# WH11 – Wh11p in Candida albicans [A0A1D8PHF8]

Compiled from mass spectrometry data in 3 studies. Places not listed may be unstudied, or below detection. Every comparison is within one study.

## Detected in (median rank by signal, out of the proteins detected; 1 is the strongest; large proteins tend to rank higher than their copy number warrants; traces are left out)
- cultured cells	rank 750 of 3600 (3 studies, 35 to 1100)

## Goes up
- gid5 deletion vs wild type [Candida albicans cells]: 4.5-fold (n=3)

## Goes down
- Spider medium vs YNB minimal medium [Candida albicans SC5314 cells]: 3.4-fold (n=4)